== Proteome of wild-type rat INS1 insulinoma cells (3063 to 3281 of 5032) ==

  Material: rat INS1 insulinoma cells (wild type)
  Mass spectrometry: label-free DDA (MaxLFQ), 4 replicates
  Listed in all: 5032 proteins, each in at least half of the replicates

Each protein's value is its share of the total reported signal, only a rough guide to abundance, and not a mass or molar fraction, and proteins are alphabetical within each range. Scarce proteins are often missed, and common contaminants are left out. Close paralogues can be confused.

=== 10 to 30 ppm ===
  L-aminoadipate-semialdehyde dehydrogenase-phosphopantetheinyl transferase (Aasdhppt)
  ATP-binding cassette sub-family C member 3 (Abcc3)
  Arf-GAP with coiled-coil, ANK repeat and PH domain-containing protein 2 (Acap2)
  ADP-ribosylhydrolase ARH1 (Adprh)
  Acylglycerol kinase, mitochondrial (Agk)
  Aflatoxin B1 aldehyde reductase member 2 (Akr7a2)
  N-acetylglucosamine-6-phosphate deacetylase (Amdhd2)
  Anaphase-promoting complex subunit 2 (Anapc2)
  Ankyrin repeat domain 13a (Ankrd13a)
  Ankyrin repeat domain 52 (Ankrd52)
  Methylthioribulose-1-phosphate dehydratase (Apip)
  Rho GTPase-activating protein 17 (Arhgap17)
  LOC687105 protein (Arhgef16)
  Armadillo repeat-containing protein 1 (Armc1)
  Arpin (Arpin)
  Aurora kinase B (Aurkb)
  Bile acid-CoA:amino acid N-acyltransferase (Baat)
  BRISC and BRCA1-A complex member 2 (Babam2)
  BAG family molecular chaperone regulator 1 (Bag1)
  BMS1 ribosome biogenesis factor (Bms1)
  Biorientation of chromosomes in cell division 1-like 1 (Bod1l1)
  BolA-like protein 1 (Bola1)
  BSD domain containing 1 (Bsdc1)
  Mitotic checkpoint serine/threonine-protein kinase BUB1 (Bub1)
  Glycoprotein-N-acetylgalactosamine 3-beta-galactosyltransferase 1 (C1galt1)
  Cell adhesion molecule 4 (Cadm4)
  Calcium/calmodulin-dependent protein kinase type II subunit delta (Camk2d)
  Protein CASC3 (Casc3)
  Caskin-1 (Caskin1)
  Coiled-coil domain-containing protein 25 (Ccdc25)
  Cell division cycle protein 23 homolog (Cdc23)
  Charged multivesicular body protein 3 (Chmp3)
  Cytoskeleton associated protein 2 (Ckap2)
  CCR4-NOT transcription complex, subunit 2 (Cnot2)
  Cnot7
  COMM domain containing 9 (Commd9)
  COP9 signalosome complex subunit 8 (Cops8)
  Ubiquinone biosynthesis monooxygenase COQ6, mitochondrial (Coq6)
  CREB-regulated transcription coactivator 1 (Crtc1)
  Cytohesin-1 (Cyth1)
  Dynactin 3-like 1 (Dctn3)
  Desumoylating isopeptidase 1 (Desi1)
  Diacylglycerol kinase zeta (Dgkz)
  Polyprenol dehydrogenase (Dhrsx)
  RNA helicase (Dhx38)
  Dynein axonemal heavy chain 1 (Dnah1)
  DnaJ (Hsp40) homolog, subfamily A, member 4 (Dnaja4)
  DnaJ homolog subfamily B member 14 (Dnajb14)
  Protein DPCD (Dpcd)
  Dsn1
  dTMP kinase (Dtymk)
  Nondiscriminating glutamyl-tRNA synthetase EARS2, mitochondrial (Ears2)
  Ephrin-B1 (Efnb1)
  Etoposide-induced protein 2.4 homolog (Ei24)
  Transcription elongation factor 1 homolog (Elof1)
  Echinoderm microtubule-associated protein-like 4 (Eml4)
  Espin (Espn)
  Envoplakin (Evpl)
  Exocyst complex component 6 (Exoc6)
  Protein FAM162A (Fam162a)
  Fam3a protein (Fam3a)
  Fam91a1 protein (Fam91a1)
  Fatty acyl-CoA reductase 1 (Far1)
  F-box only protein 6 (Fbxo6)
  Plasma alpha-L-fucosidase (Fuca2)
  GA binding protein transcription factor subunit beta 1 (Gabpb1)
  Polypeptide N-acetylgalactosaminyltransferase (Galnt2)
  Golgi associated, gamma adaptin ear containing, ARF binding protein 2 (Gga2)
  Gamma-glutamylaminecyclotransferase (Ggact)
  Guanine nucleotide-binding protein G(z) subunit alpha (Gnaz)
  Golgin subfamily A member 5 (Golga5)
  G-patch domain and KOW motifs-containing protein (Gpkow)
  Intracellular hyaluronan-binding protein 4 (Habp4)
  2-hydroxyacyl-CoA lyase 1 (Hacl1)
  histidine--tRNA ligase (Hars2)
  HEAT repeat-containing protein 5B (Heatr5b)
  E3 ubiquitin-protein ligase HECTD3 (Hectd3)
  Probable E3 ubiquitin-protein ligase HERC4 (Herc4)
  High mobility group protein 20A (Hmg20a)
  Heat shock 70 kDa protein 1B (Hspa1b/Hspa1a)
  HSPB1-associated protein 1 (Hspbap1)
  Iron-sulfur cluster assembly factor IBA57, mitochondrial (Iba57)
  Cation-independent mannose-6-phosphate receptor (Igf2r)
  Insm2
  Importin 8 (Ipo8)
  Jade family PHD finger 3 (Jade3)
  Histone acetyltransferase KAT6A (Kat6a)
  Inner nuclear membrane protein Man1 (Lemd3)
  Lysosomal cobalamin transport escort protein LMBD1 (Lmbrd1)
  Endoplasmic reticulum junction formation protein lunapark (Lnpk)
  Histone-lysine N-methyltransferase (LOC686349)
  Lysophosphatidylglycerol acyltransferase 1 (Lpgat1)
  Leucine-rich repeat and WD repeat-containing protein 1 (Lrwd1)
  Mitotic spindle assembly checkpoint protein MAD2A (Mad2l1)
  MAL2A (Mal2)
  Alpha-mannosidase 2 (Man2a1)
  Mannosidase, endo-alpha-like (Maneal)
  Dual specificity mitogen-activated protein kinase kinase 7 (Map2k7)
  Mitochondrial antiviral-signaling protein (Mavs)
  Methylcrotonoyl-CoA carboxylase subunit alpha, mitochondrial (Mccc1)
  Magnesium-dependent phosphatase 1 (Mdp1)
  Mitochondrial fission factor (Mff)
  Lysosomal dipeptide transporter MFSD1 (Mfsd1)
  Multiple inositol polyphosphate phosphatase 1 (Minpp1)
  ER membrane protein complex subunit 5 (Mmgt1)
  RNA helicase (Mov10)
  Myosin phosphatase Rho-interacting protein (Mprip)
  Large ribosomal subunit protein uL10m (Mrpl10)
  Mitochondrial ribosomal protein L48 (Mrpl48)
  Mrps14
  Mitochondrial ribosomal protein S2 (Mrps2)
  Metastasis associated 1 family, member 3 (Mta3)
  phosphatidylinositol-3,5-bisphosphate 3-phosphatase (Mtmr1)
  NADH dehydrogenase [ubiquinone] 1 beta subcomplex subunit 3 (Ndufb3l1)
  Nuclear factor NF-kappa-B p105 subunit (Nfkb1)
  Glioblastoma amplified sequence (Nipsnap2)
  Nucleolar protein 7 (Nol7)
  Nucleolar protein with MIF4G domain 1 (Nom1)
  NPC intracellular cholesterol transporter 1 (Npc1)
  Glucocorticoid receptor (Nr3c1)
  Neuronal vesicle trafficking-associated protein 1 (Nsg1)
  Non-structural maintenance of chromosomes element 4 (Nsmce4a)
  Nuclear pore complex protein Nup54 (Nup54)
  Nucleolar and spindle associated protein 1 (Nusap1)
  3-oxoacyl-[acyl-carrier-protein] synthase, mitochondrial (Oxsm)
  Prolyl 4-hydroxylase subunit alpha-1 (P4ha1)
  Thioredoxin domain containing 15 (Pcbd2)
  Propionyl-CoA carboxylase alpha chain, mitochondrial (Pcca)
  Programmed cell death protein 4 (Pdcd4)
  Myomegalin (Pde4dip)
  [Pyruvate dehydrogenase (acetyl-transferring)] kinase isozyme 1, mitochondrial (Pdk1)
  Pyruvate dehydrogenase phosphatase regulatory subunit, mitochondrial (Pdpr)
  Pancreas/duodenum homeobox protein 1 (Pdx1)
  Astrocytic phosphoprotein PEA-15 (Pea15)
  Peroxisomal targeting signal 1 receptor (Pex5)
  GRC5 (Phf2)
  Pigk
  Phospholipid scramblase 3 (Plscr3)
  Phosphomannomutase (Pmm1)
  DNA polymerase delta catalytic subunit (Pold1)
  DNA polymerase delta subunit 2 (Pold2)
  Ribonuclease P protein subunit p20 (Pop7)
  Neurabin-1 (Ppp1r9a)
  Serine/threonine-protein phosphatase 4 regulatory subunit 1 (Ppp4r1)
  Protein arginine N-methyltransferase 3 (Prmt3)
  Proteasome assembly chaperone 2 (Psmg2)
  Phosphatidylinositol 3,4,5-trisphosphate 3-phosphatase and dual-specificity protein phosphatase PTEN (Pten)
  Protein tyrosine phosphatase type IVA 2 (Ptp4a2)
  Protein-tyrosine-phosphatase (Ptprj)
  tRNA pseudouridine(55) synthase (Pus10)
  Ras-related protein Rab-23 (Rab23)
  REST corepressor 1 (Rcor1)
  Rnf14
  Ribosome production factor 1 (Rpf1)
  Ribonuclease P/MRP 38 subunit (Human) (Rpp38)
  Ras suppressor protein 1 (Rsu1)
  Scavenger receptor class B member 1 (Scarb1)
  SCY1-like protein 2 (Scyl2)
  Signal peptidase complex catalytic subunit SEC11C (Sec11c)
  Serpinb6
  Probable helicase senataxin (Setx)
  Sgsh
  Leucine-rich repeat protein SHOC-2 (Shoc2)
  Choline transporter-like protein 1 (Slc44a1)
  Sodium-dependent neutral amino acid transporter SLC6A17 (Slc6a17)
  Mothers against decapentaplegic homolog 4 (Smad4)
  SWI/SNF related, matrix associated, actin dependent regulator of chromatin, subfamily a, member 1 (Smarca1)
  SWI/SNF related, matrix associated, actin dependent regulator of chromatin, subfamily d, member 1 (Smarcd1)
  Sphingomyelin phosphodiesterase 2 (Smpd2)
  Sorting nexin (Snx18)
  Sorting nexin-30 (Snx30)
  Kinetochore protein Spc25 (Spc25)
  Maspardin (Spg21)
  S1 RNA-binding domain-containing protein 1 (Srbd1)
  Signal recognition particle 9 kDa protein (Srp9)
  RNA polymerase II subunit A C-terminal domain phosphatase SSU72 (Ssu72)
  Suppression of tumorigenicity 18 protein (St18)
  AMSH-like protease (Stambpl1)
  Serine/threonine-protein kinase 3 (Stk3)
  STE20/SPS1-related proline-alanine-rich protein kinase (Stk39)
  Syntaxin-4 (Stx4)
  Syntaxin-6 (Stx6)
  Syntaxin-binding protein 5 (Stxbp5)
  SURP and G patch domain containing 2 (Sugp2)
  ATP-dependent RNA helicase SUPV3L1, mitochondrial (Supv3l1)
  Transforming acidic coiled-coil containing protein 2 variant 3 (Tacc2)
  Transcription activation suppressor family member 2 (Tasor2)
  Telomeric repeat-binding factor (Terf2)
  Triokinase/FMN cyclase (Tkfc)
  Transmembrane protein 120A (Tmem120a)
  Transmembrane protein 63a (Tmem63a)
  Thiol methyltransferase 1A (Tmt1a)
  Transportin 2 (Tnpo2)
  Torsin-1A (Tor1a)
  Triple QxxK/R motif-containing protein (Triqk)
  Trmt2a
  Tubgcp2
  RNA uridylyltransferase (Tut7)
  Thioredoxin domain-containing protein 9 (Txndc9)
  Ubiquilin 2 (Ubqln2)
  Putative E3 ubiquitin-protein ligase UBR7 (Ubr7)
  UPF2, regulator of nonsense mediated mRNA decay (Upf2)
  Ubiquitin carboxyl-terminal hydrolase (Usp24)
  U3 small nucleolar RNA-associated protein 11 (Utp11l)
  Something about silencing protein 10 (Utp3)
  Vesicle-associated membrane protein 4 (Vamp4)
  Vacuolar protein-sorting-associated protein 36 (Vps36)
  WW domain containing adaptor with coiled-coil (Wac)
  Ribosome biogenesis protein WDR12 (Wdr12)
  WD repeat domain 33 (Wdr33)
  WD repeat-containing protein 44 (Wdr44)
  Wolframin ER transmembrane glycoprotein (Wfs1)
  WAS/WASL interacting protein family, member 2 (Wipf2)
  Protein YIPF3 (Yipf3)
  Synaptobrevin homolog YKT6 (Ykt6)
  Zinc fingers and homeoboxes protein 3 (Zhx3)
  Zinc finger protein 24 (Znf24)
  Box C/D snoRNA protein 1 (Znhit6)
  Zinc finger ZZ-type and EF-hand domain containing 1 (Zzef1)